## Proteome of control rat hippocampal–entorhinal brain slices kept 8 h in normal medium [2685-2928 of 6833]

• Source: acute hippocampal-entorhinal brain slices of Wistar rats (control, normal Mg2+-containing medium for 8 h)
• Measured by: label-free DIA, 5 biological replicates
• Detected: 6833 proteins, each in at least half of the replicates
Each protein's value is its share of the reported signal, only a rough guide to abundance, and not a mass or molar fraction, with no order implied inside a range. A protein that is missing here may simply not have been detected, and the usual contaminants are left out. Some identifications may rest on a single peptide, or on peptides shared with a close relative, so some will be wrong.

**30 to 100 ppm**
• A0A0G2K950 – 3'-phosphoadenosine 5'-phosphosulfate synthase 2
• A0A8I5ZPH5 – Phosphoinositide phospholipase C
• A0A8I5ZWI8 – DnaJ heat shock protein family (Hsp40) member C19
• A0A8I6ACW6
• Aatk – Apoptosis-associated tyrosine kinase
• Abcb1a – Multidrug resistance protein 1a
• Abcc4 – ATP-binding cassette subfamily C member 4
• Abhd17b – Alpha/beta hydrolase domain-containing protein 17B
• Abhd6 – Monoacylglycerol lipase ABHD6
• Ablim1 – Actin-binding LIM protein 1
• Ablim2 – Actin-binding LIM protein 2
• Acads – Short-chain specific acyl-CoA dehydrogenase, mitochondrial
• Acadsb – Short/branched chain specific acyl-CoA dehydrogenase, mitochondrial
• Acp6 – Acid phosphatase 6, lysophosphatidic
• Adgrb1 – Adhesion G protein-coupled receptor B1
• Afdn – Afadin
• Agap1 – ArfGAP with GTPase domain, ankyrin repeat and PH domain 1
• Aifm3 – Apoptosis-inducing factor, mitochondria-associated 3
• Aip – AH receptor-interacting protein
• Ak2 – Adenylate kinase 2, mitochondrial
• Akap6 – A-kinase anchor protein 6
• Aldh1l2 – 10-formyltetrahydrofolate dehydrogenase
• Alyref – Aly/REF export factor
• Ankrd13d – Ankyrin repeat domain 13 family, member D (Predicted)
• Ano8 – Anoctamin
• Ap3s1 – Adaptor-related protein complex 3 subunit sigma 1
• Apod – Apolipoprotein D
• Arhgap35 – Rho GTPase-activating protein 35
• Armc8 – Armadillo repeat-containing protein 8
• Armt1 – Damage-control phosphatase ARMT1
• Arsb – Arylsulfatase B
• Asl – Argininosuccinate lyase
• Atl2 – Atlastin GTPase 2
• B0BMZ1 – Family with sequence similarity 241 member B
• B2RYT7 – Haloacid dehalogenase-like hydrolase domain-containing protein 3
• B2RZ68 – DDB1 and CUL4-associated factor 7
• Bcl2l13 – Bcl2-like 13
• Bri3bp – Bri3-binding protein
• Cacna1a – Voltage-dependent P/Q-type calcium channel subunit alpha-1A
• Cacnb3 – Voltage-dependent L-type calcium channel subunit beta-3
• Camk1d – Calcium/calmodulin-dependent protein kinase ID
• Caprin1 – Caprin-1
• Cast – Calpastatin
• Cc2d1a – Coiled-coil and C2 domain-containing protein 1A
• Ccdc177 – Coiled-coil domain-containing 177
• Ccdc22 – Coiled-coil domain-containing protein 22
• Ccnyl1 – Cyclin Y-like 1
• Cd34 – CD34 antigen (Predicted)
• Celf4 – CUGBP, Elav-like family member 4
• Cep83 – Centrosomal protein of 83 kDa
• Cetn2 – Centrin 2
• Chmp1b2 – Similar to RIKEN cDNA 2610002M06
• Cit – Citron rho-interacting kinase
• Clcn6 – Chloride channel protein
• Clmn – Calmin
• Clpb – Mitochondrial disaggregase
• Clvs1 – Clavesin-1
• Clvs2 – Clavesin-2
• Col6a3 – Collagen type VI alpha 3 chain
• Copg2 – Coatomer subunit gamma-2
• Coq5 – 2-methoxy-6-polyprenyl-1,4-benzoquinol methylase, mitochondrial
• Coro2a – Coronin
• Cpeb2 – Cytoplasmic polyadenylation element-binding protein 2
• Cpt2 – Carnitine O-palmitoyltransferase 2, mitochondrial
• Csnk1e – Casein kinase 1, epsilon
• Cstf3 – Cleavage stimulation factor subunit 3
• D2hgdh – D-2-hydroxyglutarate dehydrogenase, mitochondrial
• D3ZR63 – Glucose-fructose oxidoreductase domain-containing 1
• Dcps – m7GpppX diphosphatase
• Dgkh – Diacylglycerol kinase
• Diablol1 – Direct IAP-binding protein with low pI
• Dis3l2 – DIS3-like exonuclease 2
• Dnajb4 – DnaJ (Hsp40) homolog, subfamily B, member 4
• Ebp – 3-beta-hydroxysteroid-Delta(8),Delta(7)-isomerase
• Eef1e1 – Eukaryotic translation elongation factor 1 epsilon 1
• Eif3h – Eukaryotic translation initiation factor 3 subunit H
• Elp2 – Elongator complex protein 2
• Emc1 – ER membrane protein complex subunit 1
• Emc4 – ER membrane protein complex subunit 4
• Enah – ENAH, actin regulator
• Enpp5 – Ectonucleotide pyrophosphatase/phosphodiesterase family member 5
• Ephx1 – Epoxide hydrolase 1
• Epn2 – Epsin-2
• Exoc7 – Exocyst complex component 7
• F1LTW9 – EFR3 homolog B
• F7EX49 – Spermine synthase
• Fam177a1 – Family with sequence similarity 177, member A1
• Fn3k – Protein-ribulosamine 3-kinase
• Frrs1l – DOMON domain-containing protein FRRS1L
• G2 – RIKEN cDNA D430041D05 gene like
• Galm – Galactose mutarotase
• Gba1 – Glucosylceramidase
• Gba2 – Non-lysosomal glucosylceramidase
• Gca – Grancalcin
• Gcsh – Glycine cleavage system H protein, mitochondrial
• Ghitm – Growth hormone-inducible transmembrane protein
• Gipc1 – PDZ domain-containing protein GIPC1
• Glg1 – Golgi apparatus protein 1
• Golga3 – Golgin A3
• Gorasp2 – Golgi reassembly-stacking protein 2
• Grin2a – Glutamate receptor ionotropic, NMDA 2A
• Grn – Progranulin
• Gucy1a2 – Guanylate cyclase soluble subunit alpha-2
• Hdac1 – Histone deacetylase 1
• Hectd4 – HECT domain E3 ubiquitin protein ligase 4
• Hexa – Beta-hexosaminidase subunit alpha
• Hmgcl – Hydroxymethylglutaryl-CoA lyase, mitochondrial
• Inpp1 – Inositol polyphosphate-1-phosphatase
• Kcnh1 – Voltage-gated delayed rectifier potassium channel KCNH1
• Kiaa1671 – KIAA1671 homolog
• Kif1b – Kinesin-like protein KIF1B
• Kif3a – Kinesin-like protein
• Kpna4 – Karyopherin subunit alpha 4
• Kras – GTPase KRas
• Ktn1 – Kinectin 1
• Lgi3 – Leucine-rich repeat LGI family, member 3
• Lpgat1 – Lysophosphatidylglycerol acyltransferase 1
• Macrod1 – ADP-ribose glycohydrolase MACROD1
• Magohb – Mago homolog B, exon junction complex subunit
• Map7d2 – MAP7 domain-containing protein 2
• Mboat7 – Leng4 protein
• Mospd2 – Motile sperm domain containing 2
• Mrps34 – Mitochondrial ribosomal protein S34
• Msi2 – Musashi RNA-binding protein 2
• Myg1 – MYG1 exonuclease
• Ncstn – Nicastrin
• Ndufaf3 – NADH dehydrogenase [ubiquinone] 1 alpha subcomplex assembly factor 3
• Nfs1 – Cysteine desulfurase
• Nos1 – Nitric oxide synthase 1
• Nt5c2 – Cytosolic purine 5'-nucleotidase
• Nudcd2 – NudC domain-containing protein 2
• Pcdh9 – Protocadherin 9
• Pcyt2 – Ethanolamine-phosphate cytidylyltransferase
• Pgap1 – GPI inositol-deacylase
• Pgbd5 – PiggyBac transposable element-derived 5
• Plxnb2 – Plexin B2
• Pmpca – Mitochondrial-processing peptidase subunit alpha
• Pnpla8 – Calcium-independent phospholipase A2-gamma
• Pnpt1 – Polyribonucleotide nucleotidyltransferase
• Pomgnt2 – Protein O-linked-mannose beta-1,4-N-acetylglucosaminyltransferase 2
• Ppfia2 – PTPRF-interacting protein alpha 2
• Ppp1r14a – Protein phosphatase 1 regulatory subunit 14A
• Ppp1r1a – Protein phosphatase 1 regulatory subunit 1A
• Ppp1r21 – Protein phosphatase 1 regulatory subunit 21
• Ppp6c – Serine/threonine-protein phosphatase 6 catalytic subunit
• Preb – Guanine nucleotide-exchange factor SEC12
• Prune1 – Exopolyphosphatase PRUNE1
• Ptpra – Receptor-type tyrosine-protein phosphatase alpha
• Puf60 – Poly(U)-binding-splicing factor PUF60
• Q5XIL4 – Sorbin and SH3 domain containing 3, isoform CRA_b
• Q5XIN4 – Myotubularin-related protein 9
• Q63432 – Rat protein kinase C-family related
• Q6YDN8
• Q7TP24 – Signal recognition particle receptor subunit beta
• Q9Z2F1 – Calmodulin-dependent protein kinase II beta M isoform
• Rab11fip5 – RAB11 family-interacting protein 5
• Rab24 – RAB24, member RAS oncogene family
• Rab8b – Ras-related protein Rab-8B
• Rasa1 – Ras GTPase-activating protein 1
• Rbm12 – RCG37481, isoform CRA_a
• Rbmxl1 – RNA binding motif protein, X-linked-like-1
• Rfk-ps3 – Riboflavin kinase
• Rftn2 – Raftlin family member 2
• Rgs14 – Regulator of G-protein signaling 14
• Rhebl1 – GTPase RhebL1
• Rimbp2 – RIMS-binding protein 2
• Rpl7-ps3 – Ab2-073
• Rps29 – Small ribosomal subunit protein uS14
• Rrbp1 – Ribosome-binding protein 1
• Rtca – RNA 3'-terminal-phosphate cyclase (ATP)
• Scarb2 – Lysosome membrane protein 2
• Scg3 – Secretogranin-3
• Sec62 – Translocation protein SEC62
• Sema4b – RCG24677, isoform CRA_a
• Serbp1 – SERPINE1 mRNA-binding protein 1
• Serpinb6a – Serpin family B member 6A
• Sez6l2 – RCG40132, isoform CRA_a
• Sh3kbp1 – SH3 domain-containing kinase-binding protein 1
• Sirt3 – Sirtuin 3
• Skic2 – Ski2-like RNA helicase
• Slc14a1 – Urea transporter 1
• Slc22a17 – Solute carrier family 22 member 17
• Slc25a27 – Solute carrier family 25, member 27, isoform CRA_d
• Slc25a31 – ADP/ATP translocase
• Slc25a46 – Mitochondrial outer membrane protein SLC25A46
• Slc2a13 – Proton myo-inositol cotransporter
• Slc9a6 – Sodium/hydrogen exchanger 6
• Smim20 – Small integral membrane protein 20
• Snrnp200 – U5 small nuclear ribonucleoprotein 200 kDa helicase
• Snrpa1 – Small nuclear ribonucleoprotein polypeptide A'
• Snu13 – NHP2-like protein 1
• Sord – Sorbitol dehydrogenase
• Sptb – Spectrin beta chain
• Srgap2 – SLIT-ROBO Rho GTPase-activating protein 2
• Srpk2 – SRSF protein kinase 2
• Ston2 – Stonin-2
• Suox – Sulfite oxidase, mitochondrial
• Svip – Small VCP/p97-interacting protein
• Syt11 – Synaptotagmin-11
• Tagln – Transgelin
• Tango2 – Transport and golgi organization 2 homolog
• Tbc1d15 – TBC1 domain family, member 15
• Tbc1d4 – TBC1 domain family, member 4
• Tbcc – Tubulin folding cofactor C
• Tbcd – Tubulin-specific chaperone D
• Thnsl1 – Threonine synthase-like 1
• Thsd7a – Thrombospondin type 1 domain-containing 7A
• Tigar – TP53-induced glycolysis regulatory phosphatase
• Timm44 – Mitochondrial import inner membrane translocase subunit TIM44
• Tmem132a – Transmembrane protein 132A
• Tnik – TRAF2 and NCK-interacting kinase
• Tnpo1 – Transportin 1
• Tra2a – Tra2a protein
• Traf3 – TNF receptor-associated factor
• Txndc12 – Thioredoxin domain-containing protein 12
• Txndc5 – Protein disulfide-isomerase
• Uba5 – Ubiquitin-like modifier-activating enzyme 5
• Ube2q1 – Ubiquitin-conjugating enzyme E2 Q1
• Ubfd1 – Similar to D7Wsu128e protein
• Uchl5 – Ubiquitin carboxyl-terminal hydrolase
• Ufc1 – Ubiquitin-fold modifier-conjugating enzyme 1
• Uqcc2 – Ubiquinol-cytochrome-c reductase complex assembly factor 2
• Usp4 – Ubiquitin carboxyl-terminal hydrolase 4
• Vac14 – Protein VAC14 homolog
• Vamp8 – Vesicle-associated membrane protein 8
• Vps18 – Vacuolar protein sorting-associated protein 18 homolog
• Vps25 – Vacuolar protein-sorting-associated protein 25
• Vti1a – Vesicle transport through interaction with t-SNAREs homolog 1A
• Vwf – von Willebrand factor
• Washc4 – WASH complex subunit 4
• Wdfy3 – WD repeat and FYVE domain-containing 3
• Wipi2 – WD repeat domain phosphoinositide-interacting protein 2
• Zfp688 – Zinc finger protein 688

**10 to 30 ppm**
• Bpgm – Phosphoglycerate mutase
• Clstn1 – Calsyntenin-1
• Cops2 – COP9 signalosome complex subunit 2
• F1M6L8 – Translation machinery-associated protein 7
• Fmn2 – Formin 2
• Mfn1 – Mitofusin-1
• Pde6d – Retinal rod rhodopsin-sensitive cGMP 3',5'-cyclic phosphodiesterase subunit delta
• Phf5a – PHD finger-like domain-containing protein 5A
• Prkag2 – Protein kinase AMP-activated non-catalytic subunit gamma 2
• Sec23ip – RCG40648, isoform CRA_b
• Tiam2 – TIAM Rac1-associated GEF 2